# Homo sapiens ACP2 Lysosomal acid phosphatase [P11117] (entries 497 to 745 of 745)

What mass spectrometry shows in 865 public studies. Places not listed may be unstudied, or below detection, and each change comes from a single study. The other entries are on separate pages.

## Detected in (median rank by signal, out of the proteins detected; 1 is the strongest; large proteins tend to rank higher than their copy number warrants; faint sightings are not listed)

* embryoid bodies	#4600 of 7200 (1 study)
* cultured breast cell line	#4600 of 6900 (1 study)
* LS180 cells	#5700 of 11000 (1 study)
* A549-ACE2 cells (Homo sapiens with Severe acute respiratory syndrome coronavirus 2)	#4400 of 6300 (1 study)
* SW1990 cells	#4700 of 7000 (1 study)
* T-ALL cells	#4900 of 7500 (1 study)
* MCF7 and T47D cells	#5000 of 7400 (1 study)
* HFFF-TERT fibroblasts (Homo sapiens with human cytomegalovirus)	#5000 of 7300 (1 study)
* renal proximal tubular epithelial cells (Homo sapiens with BK polyomavirus)	#5200 of 7500 (1 study)
* renal proximal tubular epithelial cells	#5200 of 7500 (1 study)
* SNU-C5 cells (Homo sapiens with Escherichia coli)	#5900 of 9100 (1 study)
* SNU-C5 cells	#5600 of 8000 (1 study)

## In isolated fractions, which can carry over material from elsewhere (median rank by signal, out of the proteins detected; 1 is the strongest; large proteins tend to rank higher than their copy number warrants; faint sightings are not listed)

* A549 cells, late endosomes (Homo sapiens with Influenza A virus)	#140 of 7200 (1 study)
* HEK293T cells, lysosomes	#100 of 2700 (1 study)
* IMR-90 cells, lysosomes	#91 of 1300 (1 study)
* urine, extracellular vesicles	#160 of 1600 (6 studies, 120 to 260)
* MDA-MB-231 cells, perchloric acid-soluble fraction	#110 of 540 (1 study)
* CD138+ myeloma plasma cells, cell surface	#87 of 330 (1 study)
* K562 cells, lysosomes	#350 of 3700 (1 study)
* NBL-S cells, plasma membrane	#400 of 4800 (1 study)
* lung adenocarcinoma cell lines, membranes	#300 of 2200 (1 study)
* retinal pigment epithelium, mitochondria-enriched fraction	#430 of 4100 (1 study)
* A549 cells, early endosomes (Homo sapiens with Influenza A virus)	#640 of 7400 (1 study)
* ARPE-19 cells, late endosomes	#370 of 2400 (1 study)
* myeloma plasma cells, cell surface	#360 of 2000 (1 study)
* rhabdomyosarcoma cells, membranes	#570 of 4500 (1 study)
* SH-SY5Y cells, plasma membrane	#620 of 4600 (1 study)
* engineered vascular tissue, soluble extract	#860 of 8100 (1 study)
* metastatic melanoma tissue, extracellular vesicles	#750 of 6000 (1 study)
* RPMI 8226 cells, cell surface	#480 of 2400 (1 study)
* plasma cells, cell surface	#660 of 3500 (1 study)
* skin, amyloid fibril extract	#490 of 1900 (1 study)
* HF-TERT fibroblasts, cell surface (Homo sapiens with human cytomegalovirus)	#480 of 1700 (1 study)
* substantia nigra, neuromelanin granules	#500 of 1800 (1 study)
* SK-N-BE(2)-C cells, plasma membrane	#840 of 4900 (1 study)
* myoblasts, membranes	#700 of 3000 (1 study)
* NB-EBC1 cells, plasma membrane	#910 of 5000 (1 study)
* K562 cells, mitochondria insoluble fraction	#700 of 2700 (1 study)
* iPSC-derived astrocytes, extracellular vesicles (Homo sapiens with JC polyomavirus)	#840 of 3600 (1 study)
* SK-N-AS cells, plasma membrane	#920 of 4400 (1 study)
* NGP cells, plasma membrane	#1100 of 5500 (1 study)
* L363 cells, cell surface	#840 of 3000 (1 study)
* IMR-90 cells, soluble fraction	#1300 of 7100 (1 study)
* kidney organoids, cellular fraction	#1100 of 4100 (1 study)
* liver, microsomes	#1000 of 3800 (1 study)
* retina, RIPA buffer extract	#1200 of 4600 (1 study)
* white matter, extracellular vesicles	#1000 of 3500 (1 study)
* IMR-5 cells, plasma membrane	#1300 of 4500 (1 study)
* neuroblastoma xenograft, plasma membrane	#1300 of 4400 (1 study)
* engineered vascular tissue, ECM-enriched extract (guanidine)	#1800 of 7800 (1 study)
* fibroblasts, organelles	#1700 of 6700 (1 study)
* fibroblasts, organelles (Homo sapiens with Murine respirovirus)	#1700 of 6700 (1 study)
* glioblastoma cells, mitochondria-associated membranes	#1800 of 7500 (1 study)
* angular gyrus, sarkosyl-insoluble fraction	#2000 of 7500 (1 study)

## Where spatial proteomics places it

* lysosome	U2OS cells, Flp-In 293 cells, MRC-5 cells, fibroblasts, HFFF2 cells, liver, HEK293 cells, SGBS adipocytes, SGBS preadipocytes, iNeurons, A549 cells

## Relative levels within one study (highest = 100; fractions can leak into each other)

* autonomic ganglia cancer cell lines 100, central nervous system cancer cell lines 89, breast cancer cell lines 76, pancreas cancer cell lines 75, down to biliary tract cancer cell lines 37
* HCC1187 cells 100, SK-BR-3 cells 83, BT-549 cells 68, MCF7 cells 52, down to HCC1937 cells 46
* HCC1419 cells 100, T47D cells 85, HCC38 cells 66, MDA-MB-157 cells 62, down to HCC1143 cells 38
* cortical neurons 100, neural progenitor cells 28, induced pluripotent stem cells 13
* Kupffer cells 100, hepatocytes 83, hepatic stellate cells 34, liver sinusoidal endothelial cells 14
* embryoid bodies 100, foreskin fibroblasts 82, embryonic stem cells 49
* EBV B lymphoblastoid cells cell surface 100, SEM cells cell surface 50, TOM-1 cells cell surface 34, REH cells cell surface 23, down to SUP-B15 cells cell surface 19
* TALL-104 cells 100, HPB-ALL cells 42, PEER cells 41, COG-LL-402h cells 41, down to TANOUE cells 11
* TT cells 100, SU.86.86 cells 53, COR-L24 cells 38, KYSE-270 cells 12
* RPE1 cells 100, HEK293T cells 54, U2OS cells 50, HCT116 cells 36
* Hep3B cells 100, PLC/PRF/5 cells 95, Huh7 cells 51, HepG2 cells 43, down to SNU-387 cells 21
* BLM cells 100, MCF7 cells 92, SK-MEL-2 cells 84, SK-MEL-147 cells 79, down to Jurkat cells 28
* AsPC-1 cells 100, PANC-1 cells 66, HPAC cells 16, SW1990 cells 15, down to Panc 10.05 cells 3
* Hep3B cells 100, PLC/PRF/5 cells 95, Huh7 cells 51, HepG2 cells 43, down to PH5CM-LTb1 cells 15
* astrocytes 100, GIN28 cells 78, GIN8 cells 15, GIN31 cells 13
* CaOV3 cells 100, KURAMOCHI cells 43, OVSAHO cells 31, NIH:OVCAR-3 cells 27, down to ES-2 cells 10
* gastric tumor tissue 100, gastric tumor stroma 39, gastric tumor tissue immune cells 38
* MOLM-16 cells 100, K562 cells 59, NOMO-1 cells 45
* fractions of HEK293T cells: REEP5-positive ER membrane vesicles 100, microsomes 88, whole 53
* fractions of HEK293T cells: microsomes 100, SEC61b-positive ER membrane vesicles 92, whole 56
* fractions of MDA-MB-231 cells: small extracellular vesicles 100, motile vesicles 85, blebbisomes 82, large extracellular vesicles 48

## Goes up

* human 1BR3-hTERT immortalized fibroblasts | 6 Gy irradiation (48 h) vs untreated, in PBRM1 knockout cells | 1.3x (n=2)
* human 22Rv1 prostate cancer cells | PeS-9 (4 µM, 48 h) vs DMSO vehicle | 1.7x (n=3)
* human A375 melanoma cells | vemurafenib (24 h) vs untreated | 1.6x (n=3)
* human A431 epidermoid carcinoma cells | gefitinib (48 h) vs untreated, both with control siRNA | 1.4x (n=3)
* human A673 Ewing sarcoma cells with doxycycline-inducible EWSR1-FLI1 shRNA | doxycycline-induced EWSR1-FLI1 knockdown vs untreated | 1.9x (n=3)
* human ASC/TERT1 adipose-derived mesenchymal stem cells carrying an empty vector | osteogenic induction for 14 days vs growth medium (day 0), mock control cells | 2.1x (n=3)
* human ASC/TERT1 adipose-derived mesenchymal stem cells carrying a control shRNA vector | osteogenic induction for 14 days vs growth medium (day 0), control shRNA cells | 2.2x (n=3)
* primary human brain microvascular endothelial cells expanded in culture | 100 µM paraquat (24 h) vs untreated | 1.8x (n=3)
* engineered cardiac microtissues from human embryonic stem cell-derived cardiomyocytes and fibroblasts | hESC-macrophage engraftment vs no macrophages, day 3 | 1.8x (n=7)
* engineered cardiac microtissues from human embryonic stem cell-derived cardiomyocytes and fibroblasts | hESC-macrophage engraftment vs no macrophages, day 14 | 1.9x (n=9)
* human cerebral organoids derived from stem cells | day 25 vs day 0 of differentiation | 1.7x (n=4)
* human cerebral organoids derived from stem cells | day 43 vs day 0 of differentiation | 1.3x (n=4)
* human cerebral organoids derived from stem cells | day 70 vs day 0 of differentiation | 1.5x (n=4)
* human cerebral organoids derived from stem cells | day 120 vs day 0 of differentiation | 1.5x (n=4)
* human CHLA-10 Ewing sarcoma cells with doxycycline-inducible EWSR1-FLI1 shRNA | doxycycline-induced EWSR1-FLI1 knockdown vs untreated | 1.6x (n=3)
* primary human coronary artery endothelial cells cultured for 7 days | 1% O2 vs 20% O2 for 7 days | 1.6x (n=5)
* cortical neurons differentiated from human induced pluripotent stem cells vs neural progenitor cells differentiated from human induced pluripotent stem cells | neurons vs neural progenitor cells | 3.3x (n=6)
* 10-week cortical organoids differentiated from human induced pluripotent stem cells vs human induced pluripotent stem cells (UCLiOO017-A-1 line) | cortical organoids (IDMA medium) vs undifferentiated iPSCs | 2.8x (n=3)
* 10-week cortical organoids differentiated from human induced pluripotent stem cells vs human induced pluripotent stem cells (UCLiOO017-A-1 line) | cortical organoids (BrainPhys medium) vs undifferentiated iPSCs | 2.5x (n=3)
* normal human dermal fibroblasts cultured in vitro | conversion into adipocyte-like cells vs non-converted fibroblasts | 2.3x (n=6)
* human neural stem cells differentiated in culture for 14 days vs human neural stem cells in culture | 14 days of differentiation (PBS) vs undifferentiated | 1.8x (n=3)
* human neocortex-derived neuroepithelial stem cell cultures | 30 days of differentiation vs undifferentiated stem cells | 3.7x (n=3)
* human neocortex-derived neuroepithelial stem cell cultures | 60 days of differentiation vs undifferentiated stem cells | 4.9x (n=3)
* human neocortex-derived neuroepithelial stem cell cultures | 90 days of differentiation vs undifferentiated stem cells | 4x (n=3)
* human neocortex-derived neuroepithelial stem cell cultures | 120 days of differentiation vs undifferentiated stem cells | 2.9x (n=2)
* adipocytes differentiated in culture from stromal vascular fraction cells of human subcutaneous adipose tissue | rosiglitazone vs solvent control | 1.6x (n=7)
* embryoid bodies differentiated from human hi12 iPSCs vs human hi12 induced pluripotent stem cells | embryoid bodies vs iPSCs | 1.5x (n=3)
* embryoid bodies differentiated from human H9 embryonic stem cells vs human H9 embryonic stem cells | embryoid body differentiation vs undifferentiated stem cells | 1.4x (n=3)
* embryoid bodies differentiated from human HS980 embryonic stem cells vs human HS980 embryonic stem cells | embryoid body differentiation vs undifferentiated stem cells | 1.9x (n=3)
* human EW-1 Ewing sarcoma cells with doxycycline-inducible EWSR1-FLI1 shRNA | doxycycline-induced EWSR1-FLI1 knockdown vs untreated | 2.5x (n=3)
* human EW-22 Ewing sarcoma cells with doxycycline-inducible EWSR1-FLI1 shRNA | doxycycline-induced EWSR1-FLI1 knockdown vs untreated | 1.7x (n=3)
* human EW-3 Ewing sarcoma cells with doxycycline-inducible EWSR1-ERG shRNA | doxycycline-induced EWSR1-ERG knockdown vs untreated | 1.8x (n=3)
* human EW-7 Ewing sarcoma cells with doxycycline-inducible EWSR1-FLI1 shRNA | doxycycline-induced EWSR1-FLI1 knockdown vs untreated | 2.4x (n=3)
* human GSC456 glioblastoma stem cells | YRDC knockdown vs control knockdown, both in high threonine medium | 1.4x (n=4)
* human HCC827 lung adenocarcinoma cells | gefitinib-resistant HCC827/GR vs parental HCC827 | 2.2x (n=3)
* human HCCLM3 hepatocellular carcinoma cells | TGFB1 (10 ng/mL, 48 h) vs untreated | 1.6x (n=3)
* human HEK293 wild-type cells | hypoxia (1% O2, 1 week) vs normoxia (21% O2) | 1.7x (n=3)
* human HEK293T cells | DMAC1 knockout vs wild type | 1.8x (n=3)
* human HFFF-TERT fibroblasts, cell-surface glycoprotein enrichment | vaccinia virus infection (18 h) vs mock | 1.9x (n=2)
* human HL-60 acute myeloid leukemia cells | venetoclax-azacitidine resistant subline vs parental | 2.3x (n=4)
* human HT-1080 fibrosarcoma cells | miR-940 overexpression vs control pre-miR transfection | 2.2x (n=4)
* human HT29 colorectal cancer cells | PHD2 and GSTP1 double knockout vs control | 2x (n=3)
* human hTERT RPE-1 retinal pigment epithelial cells | ionizing radiation-induced senescence vs proliferating cells | 2.6x (n=4)
* proliferative early-passage human IMR90 lung fibroblasts | Inflachromene (5 days) vs untreated | 1.8x (n=3)
* induced hepatocytes differentiated from human iPSCs in culture vs human induced pluripotent stem cells | induced hepatocytes vs iPSCs, both control | 4.4x (n=5)
* human hiPSC-derived Ngn2-induced neurons vs human hiPSCs | Ngn2-induced neurons (18 days) vs hiPSCs | 4.5x (n=2)
* H9 human embryonic stem cells differentiating into induced neurons by NGN2 induction | day 1 vs day 0 of neuronal differentiation | 1.7x (n=2)
* H9 human embryonic stem cells differentiating into induced neurons by NGN2 induction | day 2 vs day 0 of neuronal differentiation | 2.2x (n=2)
* H9 human embryonic stem cells differentiating into induced neurons by NGN2 induction | day 4 vs day 0 of neuronal differentiation | 3.2x (n=2)
* H9 human embryonic stem cells differentiating into induced neurons by NGN2 induction | day 6 vs day 0 of neuronal differentiation | 3.6x (n=2); this study has 3 more such comparisons
* human iPSC-derived NGN2-induced glial-free excitatory neurons (igNeurons) differentiated from iPSCs | 9 days of differentiation vs undifferentiated iPSCs | 4.2x (n=3)
* human iPSC-derived NGN2-induced glial-free excitatory neurons (igNeurons) differentiated from iPSCs | day 40 neurons vs undifferentiated iPSCs | 4.5x (n=3)
* human iPSC-derived cells carrying doxycycline-inducible NGN2, cultured feeder-free | day 7 of neuronal induction vs undifferentiated iPSCs | 3.1x (n=3)
* human iPSC-derived cells carrying doxycycline-inducible NGN2, cultured feeder-free | day 14 of neuronal induction vs undifferentiated iPSCs | 3x (n=3)
* human induced pluripotent stem cells differentiated into keratinocytes in culture | day 17 of differentiation vs day 0 | 2.4x (n=5)
* human KOLF2.1J iPSCs differentiated into neurons in culture | day 3 of neuronal differentiation vs undifferentiated iPSCs | 2.7x (n=5)
* human KOLF2.1J iPSCs differentiated into neurons in culture | day 7 of neuronal differentiation vs undifferentiated iPSCs | 3.6x (n=5)
* human KOLF2.1J iPSCs differentiated into neurons in culture | day 10 of neuronal differentiation vs undifferentiated iPSCs | 3.9x (n=5)
* human KOLF2.1J iPSCs differentiated into neurons in culture | day 14 of neuronal differentiation vs undifferentiated iPSCs | 4.7x (n=5); this study has 2 more such comparisons
* human NGN3-inducible iPSC-derived neurons (NGN3m line) differentiated in culture | day 5 vs day 0 of doxycycline-induced NGN3 differentiation | 1.6x (n=3)
* human Ff-I01 iPSCs differentiated into hepatocyte-like cells in 2D culture | day 7 of differentiation vs day 0 iPSCs | 2.3x (n=3)
* human Ff-I01 iPSCs differentiated into hepatocyte-like cells in 2D culture | day 9 of differentiation vs day 0 iPSCs | 3.2x (n=3)
* human Ff-I01 iPSCs differentiated into hepatocyte-like cells in 2D culture | day 11 of differentiation vs day 0 iPSCs | 4x (n=3)
* human Ff-I01 iPSCs differentiated into hepatocyte-like cells in 2D culture | day 13 of differentiation vs day 0 iPSCs | 5.1x (n=3); this study has 2 more such comparisons
* human jejunal enteroids derived from adult stem cells | basal-out suspension culture vs Matrigel culture, both in differentiation medium for 6 days | 2.2x (n=4)
* human jejunal enteroids derived from adult stem cells | apical-out suspension culture vs Matrigel culture, both in differentiation medium for 6 days | 2.6x (n=4)
* NP-40-soluble proteins of human K562 cells | heat shock (1 h recovery) vs mock shock | 1.7x (n=3)
* RIPA-soluble protein fraction of human liver tissue | severe alcohol-related hepatitis vs healthy liver | 2.1x (n=11)
* human LNCaP cells grown in charcoal-stripped serum medium | 10 nM R1881 vs ethanol vehicle | 3.1x (n=3)
* human LNCaP cells | compound T (48 h) vs DMSO | 1.6x (n=3)
* human LUHMES cells differentiated towards neurons in culture | day 15 of differentiation vs day 0, wild type | 8.3x (n=3)
* WHO grade I meningioma tumour tissue from patients | formalin-fixed paraffin-embedded vs fresh frozen preservation | 2.7x (n=8)
* human MHH-ES-1 Ewing sarcoma cells with doxycycline-inducible EWSR1-FLI1 shRNA | doxycycline-induced EWSR1-FLI1 knockdown vs untreated | 1.9x (n=3)
* monocyte-derived myeloid cells from healthy human blood donors | CAF-induced MDSC vs immature dendritic cells | 1.6x (n=3)
* 3D neural stem cell spheroids derived from human SBAD2 iPSCs by neural induction vs human SBAD2 induced pluripotent stem cells | day 21 neural stem cells vs day 0 iPSCs | quantified only in D21 control (n=5)
* human OMM2.5 uveal melanoma cells expressing Cas9 with a doxycycline-inducible CDS2 sgRNA | doxycycline-induced CDS2 knockout vs DMSO vehicle | 1.4x (n=3)
* human PANC-1 pancreatic cancer cells | RMC-7977 (168 h) vs DMSO | 1.6x (n=3)
* human PaTu-8988T pancreatic cancer cells | 5 uM brequinar (24 h) vs DMSO | 1.4x (n=3)
* human ReNcell neural stem cells differentiated into neurons | day 3 vs day 0 of neuronal induction, 2D culture | 1.7x (n=2)
* human ReNcell neural stem cells differentiated into neurons | day 8 vs day 0 of neuronal induction, 2D culture | 1.9x (n=2)
* human ReNcell neural stem cells differentiated into neurons | day 18 vs day 0 of neuronal induction, 2D culture | 1.8x (n=2)
* human ReNcell neural stem cells differentiated into neurons | day 3 vs day 0 of neuronal induction, 3D culture | 1.7x (n=2)
* primary human retinal endothelial cells | miR-143 mimic vs scrambled control miRNA | 1.8x (n=4)
* human RPE1 cells arrested in G1 with palbociclib | palbociclib 6 days vs 2 days | 1.4x (n=3)
* human SH-SY5Y neuroblastoma cells | retinoic acid (7 days) vs vehicle | quantified only in RA 7 d (n=3)
* human SH-SY5Y neuroblastoma cells | differentiated vs undifferentiated, wild type | 3.6x (n=3)
* human SH-SY5Y neuroblastoma cells | retinoic acid in 10% FBS for 6 days vs undifferentiated | 2x (n=3)
* human SH-SY5Y neuroblastoma cells | retinoic acid then retinoic acid plus TPA in 10% FBS for 6 days vs undifferentiated | 1.6x (n=3)
* human SH-SY5Y neuroblastoma cells | retinoic acid in 3% FBS for 6 days vs undifferentiated | 1.8x (n=3)
* human SH-SY5Y neuroblastoma cells | retinoic acid then retinoic acid plus TPA in 3% FBS for 6 days vs undifferentiated | 1.6x (n=3)
* human SH-SY5Y neuroblastoma cells | differentiation for 10 days vs undifferentiated, wild type | 1.9x (n=3)
* human SK-ES-1 Ewing sarcoma cells with doxycycline-inducible EWSR1-FLI1 shRNA | doxycycline-induced EWSR1-FLI1 knockdown vs untreated | 1.7x (n=3)
* skin tape strips from adults with moderate-to-severe atopic dermatitis, abrocitinib arm | abrocitinib 4 weeks vs before treatment, lesional skin | 2.5x (n=11)
* human pluripotent stem cells differentiating into cerebral organoids | 4 days vs 0 min of differentiation | 1.5x (n=4)
* human pluripotent stem cells differentiating into cerebral organoids | 8 days vs 0 min of differentiation | 1.8x (n=4)
* human SU-DHL-6 diffuse large B cell lymphoma cells | DOT1L inhibitor plus EZH2 inhibitor vs DMSO | 1.6x (n=4)
* human SUM159 breast cancer cells | MZ1-resistant vs parental | 1.6x (n=4)
* PMA-differentiated human THP-1 macrophages vs human THP-1 cells | PMA-differentiated M0 macrophages vs undifferentiated THP-1 monocytes | 6.1x (n=3)
* human naive pluripotent stem cells differentiated in 2D culture toward trophectoderm | 2% DMSO vs N2B27 medium without DMSO | 2.5x
* human U251 glioblastoma cells under continuous temozolomide treatment | temozolomide for 13 days vs untreated | 1.5x (n=5)
* human WaGa Merkel cell carcinoma cells | TA shRNA knockdown vs no knockdown, both with doxycycline for 9 days | 2.2x (n=3)
* human WaGa Merkel cell carcinoma cells | TA shRNA knockdown vs wild type (10 days) | 2.3x (n=3)
* human WI-38 fibroblast cells | aging vs control | 1.9x

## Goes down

* human 22Rv1 prostate cancer cells vs human RWPE-1 benign prostate epithelial cells | 22Rv1 prostate cancer cells vs benign RWPE-1 cells, both in MEM | 1.9x (n=3)
* human C3A hepatocellular carcinoma cells | 3D culture vs 2D culture | 2.2x (n=3)
* colon tissue from colorectal cancer patients | colorectal cancer tumor vs adjacent normal tissue | 1.5x (n=45)
* microdissected parenchymal regions of pancreas from pancreatic ductal adenocarcinoma patients | neoplastic parenchyma vs histologically healthy acinar parenchyma | 2.1x (n=9)
* patient-derived GNS166 glioma stem cells cultured as adherent neural stem cell cultures | 5 µM FRB44 vs untreated | 1.6x (n=4)
* extracellular vesicles from human HEK-293T cells | TSPAN2 overexpression vs CD63 overexpression | 12x (n=3)
* lysosomes purified from human HEK293T cells | LYSET knockout vs wild type | 2.3x (n=3)
* immature hepatocytes (day 16 of differentiation) derived from human embryonic stem cells | HNF4A DNA-binding domain deletion vs wild type, at day 16 | 3.1x (n=4)
* human HT-1080 cells | NCGC-6782 (1 µM, 24 h) vs DMSO | 1.7x (n=4)
* human induced pluripotent stem cells 201B7 vs human dermal fibroblasts HDF1388 in culture | iPSC 201B7 vs parental dermal fibroblasts | 3.2x (n=3)
* human induced pluripotent stem cells differentiated into keratinocytes in culture | passage 0 vs day 17 of differentiation | 1.7x (n=5)
* human iPSC-derived (KOLF2.1J) neurons differentiated for 21 days | HSV-1 (MOI 1, 5 days) vs mock infection | 1.6x (n=3)
* lysosomes isolated by Lyso-IP from human K562 CRISPRi cells (total lysosomal extract) | ATP6V1E1 knockdown vs non-targeting control | 2.3x (n=3)
* membrane proteins from human lung adenocarcinoma cell lines | CL1-5 cell line vs CL1-0 cell line | 1.8x (n=3)
* human MKL-1 Merkel cell carcinoma cells | TA shRNA knockdown vs wild type (10 days) | 3.1x (n=3)
* surface proteins of human monocyte-derived macrophages differentiated in culture from CD14+ blood monocytes | interleukin-4 (M2a polarisation) vs M-CSF-only control | 2.6x (n=2)
* primary human myotubes differentiated in culture from skeletal muscle myoblasts in serum-free medium | day 10 vs day 1 of differentiation, without IGF1 | 1.5x (n=4)
* nasal secretions of human adults | chronic rhinosinusitis with nasal polyps vs without nasal polyps | 3x (n=22)
* human pancreatic ductal adenocarcinoma cells | JWJ-01-306 (5 days) vs DMSO | 1.6x (n=3)
* human pancreatic ductal adenocarcinoma cells | sotorasib plus JWJ-01-306 vs sotorasib alone (5 days) | 1.6x (n=3)
* pancreatic cells differentiated in vitro from human embryonic stem cell line HUES8 | day 59 duct-like organoids vs day 13 pancreatic progenitors | 1.5x (n=3)
* laser-microdissected cells from formalin-fixed prostate tissue of a patient with signet ring cell carcinoma | signet ring carcinoma cells vs non-cancerous epithelial cells | 3.1x (n=3)
* human RC-K8 lymphoma cell clones | ZNF217 knockout vs wild type | 1.5x (n=4)
* human induced pluripotent stem cell-derived retinal pigment epithelium monolayers | 48 h after enzymatic dissociation vs undissociated monolayer | 1.7x (n=3)
* human RPE1 cells arrested in G1 with palbociclib | enlarged cells vs contact-inhibited cells, both in palbociclib for 6 days | 1.5x (n=3)
* sonicate fluid from arthroplasty components removed at revision surgery from people | periprosthetic joint infection vs non-infectious arthroplasty failure | 1.8x (n=24)
* human U-2 OS osteosarcoma cells | CPSF6 knockdown vs non-silencing control, both at 32 °C | quantified only in control 32 °C (n=4)
* human U-2 OS osteosarcoma cells | CPSF6 knockdown vs non-silencing control, both at 39 °C | quantified only in control 39 °C (n=4)
* human U-2 OS osteosarcoma cells | 32 °C vs 37 °C in non-silencing control cells | 1.6x (n=4)
* urine of adult people | CKD stage 3 vs healthy controls | 3.2x (n=6)
* urine of adult people | CKD stage 5 vs healthy controls | 40x (n=6)
* urine of adult people | CKD stage 5 vs CKD stage 1 | 36x (n=9)

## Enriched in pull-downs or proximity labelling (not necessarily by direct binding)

* anti-HA pull-downs from human A549 cells constitutively expressing HA-tagged proteins | HA-calnexin pull-down vs HA tag alone, mock-infected | quantified only in CNX mock (n=4)
* anti-HA Lyso-IP from human ARPE19 cells | TMEM192-HA Lyso-IP of wild type cells vs cells without HA tag | 12x (n=4)
* human cerebrospinal fluid peptides in the flow-through of mixed-mode anion exchange glycopeptide enrichment | nanoparticle set B enrichment vs no nanoparticles | quantified only in Nanoparticle B (n=2)
* neutravidin pull-downs of clicked probe-labeled proteins from human epithelial cancer cells | x-alk-TA probe with UV vs without UV | 11x (n=4)
* lysosome immunoprecipitates (LysoIP, HA-tagged) from patient-derived glioblastoma stem-like cells vs FLAG-tag control immunoprecipitates from patient-derived glioblastoma stem-like cells | HA lysosome IP vs FLAG control IP, both DMSO-treated | quantified only in HA DMSO (n=4)
* lysosome immunoprecipitates (LysoIP, HA-tagged) from patient-derived glioblastoma stem-like cells vs FLAG-tag control immunoprecipitates from patient-derived glioblastoma stem-like cells | HA lysosome IP vs FLAG control IP, both mepazine-treated | quantified only in HA mepazine (n=4)
* GlcNAz click-chemistry pull-downs from human HEK293T cells | GlcNAz labeling vs no GlcNAz | 6x (n=3)
* lysosome immunoprecipitations from human 293T cells expressing tagged TMEM192 | TMEM192-3xHA vs TMEM192-2xFLAG IP, in parental cells | quantified only in PAR HA LysoIP (n=4)
* lysosome immunoprecipitations from human 293T cells expressing tagged TMEM192 | TMEM192-3xHA vs TMEM192-2xFLAG IP, in TECPR2 mutant cells | 170x (n=4)
* cell surface of human 293T cells | biotinylated glycoproteins vs non-biotinylated background, TECPR2 mutant cells | quantified only in MUT surface (n=4)
* streptavidin pull-downs of APEX2-biotinylated proteins from human HEK293T cells | lysosomal APEX2 (LAMP1) vs cytosolic APEX2 (NES) | 250x (n=3)
* probe-labelled protein enrichments from human HEK293T cells | N3pSof probe (100 µM) vs DMSO | 2.1x (n=4)
* probe-labelled protein enrichments from human HEK293T cells | N3pSof probe (200 µM) vs DMSO | 3.2x (n=4)
* probe-labelled protein enrichments from human HEK293T cells | proN6pA probe (100 µM) vs DMSO | 50x (n=4)
* anti-galectin-9 immunoprecipitates from human monocyte-derived dendritic cells vs anti-IgG isotype control immunoprecipitates from human monocyte-derived dendritic cells | galectin-9 IP vs isotype IgG IP | quantified only in Gal9 IP (n=3)
* primary high-grade serous ovarian cancer cells derived from patient ascites and cultured ex vivo | 3D spheres enriched for cancer stem cells vs adherent 2D culture | 3.2x (n=10)

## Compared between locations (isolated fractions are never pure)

* Homo sapiens A549 cells | late vs early endosomes, infected without amphotericin B | 7.1x higher (n=3)
* extracellular vesicles isolated by density gradient from postmortem brain tissue of individuals with Alzheimer's disease | density fraction 4 (endo-lysosomal-enriched EVs) vs fraction 1 (plasma membrane-enriched EVs) | 1.9x higher (n=8)
* extracellular vesicles isolated by density gradient from postmortem brain tissue of individuals with Alzheimer's disease | density fraction 8 vs fraction 1 | 2.1x higher (n=5)
* archival FFPE triple-negative breast cancer tissue, laser-microdissected cellular neighborhoods | immune-enriched vs tumor-enriched cellular neighborhood | 3.6x higher (n=4)
* Homo sapiens cardiac progenitor cells extracellular vesicles | P2 subpopulation vs unfractionated bulk sEVs | quantified only in P2 middle (n=4)
* small extracellular vesicles from human cardiac progenitor cell cultures, SEC-separated | P1 vs P2 subpopulation | 1.5x lower (n=4)
* Homo sapiens | foreskin fibroblasts vs HS980 embryonic stem cells | 1.6x higher (n=3)
* Homo sapiens foreskin fibroblasts | nuclear vs cytoplasmic fraction, mock-infected | 2.5x lower (n=3)
* Homo sapiens | tumor cell regions vs cancer-associated fibroblast regions | 2.5x higher (n=3)
* Homo sapiens HEK293F cells | nuclear fraction vs cytoplasmic fraction | quantified only in cytoplasm input (n=4)
* human HEK293T cells expressing cleavable epitope-tagged REEP5 | microsomes vs cell lysate | 1.6x higher (n=3)
* human HEK293T cells expressing cleavable epitope-tagged SEC61b | microsomes vs cell lysate | 1.7x higher (n=3)
* Homo sapiens | hepatic stellate cells vs hepatocytes | 2.3x lower (n=3)
* Homo sapiens | Huh-7 Lunet hepatoma cells vs HEK293 cells | quantified only in Huh-7 Lunet (n=4)
* Homo sapiens iPSC-derived cortical neurons | neurites vs somata, wild-type ZNF804A | 2x lower (n=5)
* Homo sapiens | KURAMOCHI vs NIHOVCAR3 cells | 1.6x higher (n=6)
* Homo sapiens | KURAMOCHI vs CAOV3 cells | 2.3x lower (n=6)
* Homo sapiens | liver sinusoidal endothelial cells vs hepatocytes | 4.8x lower (n=3)
* Homo sapiens | hSYN1::dTomato+ neurons vs SOX2::EGFP+ progenitors at day 90 | 1.3x higher (n=3)
* Homo sapiens | hSYN1::dTomato+ neurons vs SOX2::EGFP+ progenitors at day 120 | 1.3x higher (n=3)
* Homo sapiens | ductal organoids vs exocrine tissue | 6.4x lower (n=2)
* Homo sapiens | skull vs pelvis | 1.8x lower (n=15)